Homo sapiens TMF1 (TATA element modulatory factor) [P82094] (entries 1 to 203 of 611)

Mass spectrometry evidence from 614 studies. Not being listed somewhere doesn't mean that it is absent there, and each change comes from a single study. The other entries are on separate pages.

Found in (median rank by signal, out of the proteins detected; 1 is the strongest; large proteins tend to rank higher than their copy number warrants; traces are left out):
- K029A cells — rank 270 of 6600 (1 study)
- LM2 cells — rank 320 of 7400 (1 study)
- foreskin fibroblasts — rank 350 of 7200 (1 study)
- RC-K8 cells — rank 380 of 7800 (1 study)
- testis — rank 340 of 5700 (1 study)
- fibroblasts (Homo sapiens with Human betaherpesvirus 5) — rank 610 of 6900 (1 study)
- BT-20 cells — rank 690 of 8100 (1 study)
- THP-1 macrophages (Homo sapiens with Vaccinia virus) — rank 670 of 7200 (1 study)
- 1BR3-hTERT cells — rank 790 of 7400 (1 study)
- MCF7 and T47D cells — rank 790 of 7400 (1 study)
- urothelial cells (Homo sapiens with BK polyomavirus) — rank 800 of 7500 (1 study)
- NCI-H1568 cells — rank 780 of 7200 (1 study)
- urothelial cells — rank 810 of 7500 (1 study)
- mesangial cells — rank 790 of 6800 (1 study)
- OCI-Ly1 cells — rank 930 of 7900 (1 study)
- N/TERT-1 keratinocytes — rank 870 of 6900 (1 study)
- mesenchymal stem cells — rank 890 of 6900 (2 studies, 230 to 1500)
- embryoid bodies — rank 940 of 7200 (1 study)
- HFFF-TERT fibroblasts (Homo sapiens with Human betaherpesvirus 5) — rank 950 of 7000 (2 studies, 680 to 1200)
- KBM-7 cells — rank 990 of 7500 (1 study)
- HFFF2 cells (Homo sapiens with Human betaherpesvirus 5) — rank 950 of 6800 (1 study)
- osteoblasts — rank 1000 of 7100 (1 study)
- JJN-3 cells — rank 1100 of 8400 (1 study)
- renal proximal tubular epithelial cells — rank 1100 of 7500 (1 study)
- ovarian clear cell carcinoma cells — rank 1000 of 6100 (1 study)
- renal proximal tubular epithelial cells (Homo sapiens with BK polyomavirus) — rank 1100 of 7500 (1 study)
- BT-549 cells — rank 1100 of 7000 (3 studies, 560 to 1900)
- luminal progenitor cells — rank 1000 of 5800 (1 study)
- skin-derived mast cells — rank 870 of 4100 (1 study)
- Hs 578T cells — rank 1000 of 5600 (2 studies, 520 to 1500)
- naive pluripotent stem cells — rank 930 of 4300 (1 study)
- metastatic pancreatic ductal adenocarcinoma tumor — rank 1200 of 7000 (1 study)
- TIG-3 cells — rank 1200 of 6700 (1 study)
- HCCLM3 cells — rank 1200 of 5800 (1 study)
- placenta barrier model — rank 1300 of 7000 (1 study)
- HPAC cells — rank 1300 of 6100 (1 study)
- ARPE-19 cells — rank 1500 of 8300 (1 study)
- NCI-H929 cells — rank 1500 of 8500 (1 study)
- kidney tubular epithelial cells — rank 1600 of 9200 (1 study)
- pericytes (Homo sapiens with Severe acute respiratory syndrome coronavirus 2) — rank 1400 of 6500 (1 study)
- iPSC-derived retinal pigment epithelium — rank 1500 of 7600 (1 study)
- fibroblasts — rank 1500 of 7300 (3 studies, 1000 to 2400)
- HaCaT cells (Homo sapiens with Human alphaherpesvirus 1) — rank 1300 of 5800 (1 study)
- fibroblasts (Homo sapiens with Murine respirovirus) — rank 1500 of 7300 (1 study)
- HFFF-TERT fibroblasts (Homo sapiens with Vaccinia virus) — rank 1500 of 6900 (2 studies, 1300 to 1700)
- 451Lu cells — rank 1100 of 4000 (1 study)
- cancer-associated fibroblasts — rank 1400 of 6400 (1 study)
- BeWo b30 cells — rank 1100 of 4000 (1 study)
- HFFF2 cells — rank 1500 of 6700 (1 study)
- proximal tubular epithelial cells — rank 1500 of 6400 (1 study)
- pericytes (Homo sapiens with Human immunodeficiency virus 1 with Severe acute respiratory syndrome coronavirus 2) — rank 1500 of 6500 (1 study)
- A-498 cells — rank 1600 of 7400 (1 study)
- fibroblasts (Homo sapiens with human cytomegalovirus) — rank 1500 of 6600 (1 study)
- SK-MEL-28 cells — rank 1500 of 7000 (2 studies, 910 to 2200)
- synovial membrane — rank 1600 of 7000 (1 study)
- tumor — rank 1500 of 6200 (1 study)
- HFFF-TERT fibroblasts — rank 1600 of 6900 (2 studies, 1400 to 1700)
- A549 cells (Homo sapiens with Simian adenovirus Y25 with Severe acute respiratory syndrome coronavirus 2) — rank 1500 of 6400 (1 study)
- NALM-6 cells — rank 1700 of 8100 (1 study)
- TEX cells — rank 1600 of 6800 (1 study)
- giant cell tumor of bone cells — rank 1700 of 7000 (1 study)
- cardiac organoids — rank 1600 of 6600 (1 study)
- BJ-5ta cells — rank 1600 of 6400 (1 study)
- RERF-LC-KJ cells — rank 1200 of 3300 (1 study)
- THP-1 macrophages — rank 1500 of 5200 (4 studies, 610 to 3300)
- MRC-5 cells (Homo sapiens with Simian adenovirus Y25 with Severe acute respiratory syndrome coronavirus 2) — rank 1600 of 5900 (1 study)
- 1321N1 cells — rank 2200 of 11000 (1 study)
- mature monocyte-derived dendritic cells (Homo sapiens with human herpesvirus 1) — rank 1300 of 3800 (1 study)
- CHME3 cells — rank 1300 of 3800 (1 study)
- valve interstitial cells — rank 1900 of 7600 (1 study)
- SNU-C5 cells (Homo sapiens with Escherichia coli) — rank 2100 of 9100 (1 study)
- MEL202 R625G-DEG cells — rank 2000 of 7900 (1 study)
- cultured breast cell line — rank 1800 of 6900 (1 study)
- LS180 cells — rank 2300 of 11000 (1 study)
- MRC-5 cells — rank 1700 of 5900 (1 study)
- A549-hACE2 cells (Homo sapiens with Severe acute respiratory syndrome coronavirus 2) — rank 1800 of 6700 (1 study)
- HT-1080 cells — rank 2100 of 8500 (2 studies, 1800 to 2300)
- osteosarcoma cells — rank 1900 of 7100 (1 study)
- A549-hACE2 cells — rank 1800 of 6700 (1 study)
- SNU-C5 cells — rank 2000 of 8000 (1 study)
- pleura — rank 1700 of 5500 (1 study)
- soleus muscle — rank 1700 of 5800 (1 study)
- 293T cells — rank 2000 of 7600 (1 study)
- aortic smooth muscle cells — rank 1700 of 5300 (1 study)
- cancer cell lines — rank 1900 of 6900 (2 studies, 1900 to 2000)
- Huh7 cells (Homo sapiens with SARS coronavirus) — rank 1900 of 6500 (1 study)
- bone marrow mesenchymal stem cells — rank 1700 of 5500 (2 studies, 890 to 2600)
- LS1034 cells — rank 2100 of 7900 (1 study)
- RKO cells — rank 1800 of 5900 (7 studies, 150 to 2300)
- 293T cells (Homo sapiens with Severe acute respiratory syndrome coronavirus 2) — rank 2000 of 7600 (1 study)
- pericytes — rank 1900 of 6500 (1 study)
- A549 cells (Homo sapiens with Influenza A virus) — rank 2200 of 8800 (2 studies, 1400 to 3000)
- HL-60 cells — rank 1800 of 5600 (2 studies, 1700 to 1800)
- GSC456 glioblastoma stem cells — rank 2000 of 7000 (1 study)
- LNCaP AI cells — rank 2000 of 6700 (1 study)
- Huh7 cells (Homo sapiens with MERS coronavirus) — rank 2000 of 6900 (1 study)
- PEO1 cells — rank 1900 of 6300 (1 study)
- pancreatic neuroendocrine neoplasm — rank 2100 of 7000 (1 study)
- HFFF-TERT fibroblasts (Homo sapiens with human cytomegalovirus) — rank 1900 of 5800 (1 study)
- iPSC-derived microglia — rank 2000 of 6500 (1 study)
- Calu-3 cells — rank 2200 of 7400 (2 studies, 1800 to 2600)
- Flp-In T-REx 293 cells — rank 2300 of 8300 (1 study)
- MDA-MB-231 cells — rank 1900 of 5700 (23 studies, middle half 1500 to 2600)
- bone marrow plasma cells — rank 1800 of 4900 (2 studies, 1300 to 2300)
- embryonic stem cells — rank 2300 of 8000 (4 studies, 1900 to 3400)
- Calu-3 cells (Homo sapiens with Severe acute respiratory syndrome coronavirus 2) — rank 2200 of 7400 (3 studies, 1400 to 2600)
- K562 cells — rank 2100 of 6900 (11 studies, middle half 1800 to 3600)
- T-ALL cells — rank 2200 of 7500 (1 study)
- articular chondrocytes — rank 2200 of 7200 (1 study)
- SU.86.86 cells — rank 2300 of 7900 (1 study)
- Ishikawa cells — rank 2100 of 6800 (1 study)
- Kasumi-1 cells — rank 1700 of 4300 (2 studies, 1400 to 2000)
- hTERT RPE-1 cells — rank 2200 of 7100 (3 studies, 650 to 3300)
- GP2d cells — rank 2100 of 6200 (1 study)
- GAMG cells — rank 2200 of 7000 (2 studies, 2200 to 2300)
- MelJuSo cells — rank 2200 of 6700 (1 study)
- dermal microvascular endothelial cells — rank 2200 of 6700 (2 studies, 1300 to 3100)
- NCI-H1975 cells — rank 2400 of 7900 (1 study)
- glioblastoma cells — rank 2600 of 8700 (2 studies, 1900 to 3200)
- KM12L4a cells — rank 2100 of 5600 (1 study)
- OV231 cells — rank 2300 of 7200 (1 study)
- MAST109 cells — rank 2600 of 8700 (1 study)
- MCF7-TR cells — rank 1600 of 3100 (1 study)
- MCF-7 cells — rank 2300 of 6500 (18 studies, middle half 1700 to 3300)
- SW1990 cells — rank 2400 of 7000 (1 study)
- LM3 cells — rank 2100 of 5300 (1 study)
- Mast97 cells — rank 2700 of 8700 (1 study)
- Caco-2 cells — rank 2200 of 6000 (4 studies, 1100 to 2900)
- OVCAR-8 cells — rank 2300 of 6300 (2 studies, 1300 to 3300)
- retinal pigment epithelium — rank 2400 of 7100 (1 study)
- MUTZ-3 cells — rank 1900 of 4200 (1 study)
- HFF-1 cells (Homo sapiens with Human betaherpesvirus 5) — rank 2100 of 5100 (1 study)
- KCNR cells — rank 2700 of 8700 (1 study)
- Caco-2 cells (Homo sapiens with Severe acute respiratory syndrome coronavirus 2) — rank 2100 of 5200 (3 studies, 1100 to 2200)
- exocrine pancreas parenchyma — rank 2200 of 5900 (1 study)
- mammary xenograft tumor (Homo sapiens with Mus musculus) — rank 2700 of 8100 (1 study)
- Huh7 cells (Homo sapiens with Severe acute respiratory syndrome coronavirus 2) — rank 2300 of 5900 (2 studies, 1900 to 2700)
- iPSC-derived neural cells — rank 2700 of 8300 (1 study)
- liver — rank 2500 of 7000 (2 studies, 1300 to 3700)
- HFF-1 cells — rank 2200 of 5400 (3 studies, 2100 to 5100)
- synovial fibroblasts — rank 2000 of 4100 (2 studies, 800 to 3100)
- MD55A3 cells — rank 2700 of 7700 (1 study)
- MDA-MB-231-LM2 cells — rank 2300 of 5600 (1 study)
- pancreatic stroma — rank 2300 of 5300 (1 study)
- Huh7 cells — rank 2700 of 7500 (8 studies, middle half 1900 to 4200)
- Flp-In 293 cells — rank 2800 of 7700 (1 study)
- choroid plexus organoids — rank 2500 of 6300 (1 study)
- colon goblet cells — rank 2600 of 6800 (1 study)
- MIA PaCa-2 cells — rank 2600 of 6800 (5 studies, 2000 to 4900)
- SCC61 cells — rank 1800 of 3300 (1 study)
- A375 cells — rank 2500 of 6200 (8 studies, middle half 2000 to 2800)
- intestinal organoid monolayers (Homo sapiens with microbial community) — rank 2500 of 6300 (1 study)
- HEK293T cells — rank 2500 of 6300 (26 studies, middle half 1900 to 4200)
- U937 cells — rank 2500 of 5800 (5 studies, 1500 to 3700)
- MDA-MB-468 cells — rank 2700 of 6700 (3 studies, 2200 to 2900)
- HLE-B3 cells — rank 2200 of 4600 (1 study)
- SNU-423 cells — rank 2600 of 6600 (1 study)
- SK-OV-3 cells — rank 1900 of 3400 (4 studies, 760 to 3000)
- monocyte-derived mature dendritic cells (Homo sapiens with Human alphaherpesvirus 1) — rank 2000 of 3900 (1 study)
- hepatic progenitor cells — rank 1900 of 3400 (1 study)
- bladder cancer cell lines — rank 2300 of 4900 (1 study)
- SK-BR-3 cells — rank 2500 of 5700 (2 studies, 2200 to 2800)
- A549-ACE2 cells — rank 2600 of 6000 (2 studies, 1700 to 3400)
- HEK293T cells (Homo sapiens with Severe acute respiratory syndrome coronavirus 2) — rank 2400 of 5200 (1 study)
- LP-1 cells — rank 3000 of 8100 (1 study)
- HEK293 Flp-In cells — rank 3100 of 8400 (1 study)
- brain microvascular endothelial cells — rank 2300 of 4900 (3 studies, 2300 to 3500)
- lentoid bodies — rank 3100 of 8700 (1 study)
- prostate cancer organoids — rank 2800 of 7100 (1 study)
- COR-L24 cells — rank 3100 of 8500 (1 study)
- TT cells — rank 3000 of 8100 (1 study)
- DLD-1 cells — rank 3000 of 7800 (4 studies, 1700 to 4800)
- SNU-387 cells — rank 2700 of 6300 (2 studies, 2500 to 2900)
- THP-1 cells — rank 2600 of 5900 (9 studies, middle half 1900 to 3500)
- SK-N-SH cells (Homo sapiens with Severe acute respiratory syndrome coronavirus 2) — rank 2300 of 4600 (1 study)
- SUM159PT cells — rank 2600 of 6000 (4 studies, 1200 to 3000)
- iPSC-derived astrocytes (Homo sapiens with JC polyomavirus) — rank 3000 of 7600 (1 study)
- tumor pericytes — rank 2600 of 5600 (1 study)
- glioblastoma stem cells — rank 1700 of 2500 (1 study)
- JHOC-5 cells — rank 2800 of 6900 (2 studies, 2200 to 3500)
- placental villi (Homo sapiens with Zika virus) — rank 1900 of 3200 (1 study)
- WM239A cells — rank 2900 of 7200 (1 study)
- pancreatic tumor — rank 3100 of 8200 (2 studies, 3100 to 3200)
- U1 cells (Homo sapiens with Human immunodeficiency virus 1) — rank 2800 of 6400 (1 study)
- SF188 cells — rank 1800 of 2800 (1 study)
- trophectoderm-like cells — rank 3200 of 8600 (1 study)
- dermal fibroblasts — rank 2700 of 5800 (6 studies, 1500 to 4400)
- T24 cells — rank 3100 of 7700 (2 studies, 1500 to 4700)
- SW480 cells — rank 2900 of 6900 (7 studies, 1300 to 4300)
- skin fibroblasts — rank 2200 of 4100 (5 studies, 1400 to 5200)
- VCaP cells — rank 3000 of 7100 (1 study)
- AsPC-1 cells — rank 2600 of 5300 (2 studies, 2500 to 2700)
- hepatic stellate cells — rank 2800 of 6400 (1 study)
- EBC-1 cells — rank 2500 of 5000 (2 studies, 1600 to 3400)
- LNCaP cells — rank 2800 of 6100 (6 studies, 1300 to 5500)
- HEK293 cells — rank 3000 of 7100 (28 studies, middle half 2100 to 3800)
- colon organoids — rank 2600 of 5400 (2 studies, 2000 to 3200)
- T47D cells — rank 2700 of 5700 (4 studies, 1400 to 3800)
- D283 Med cells — rank 3500 of 9600 (1 study)
- HMC3 cells — rank 3200 of 8100 (2 studies, 2500 to 4000)
- enteroids — rank 2800 of 6300 (1 study)
- iPSC-derived neuronal cells — rank 3100 of 7600 (1 study)
- colorectal cancer organoids — rank 2900 of 6300 (2 studies, 1900 to 3800)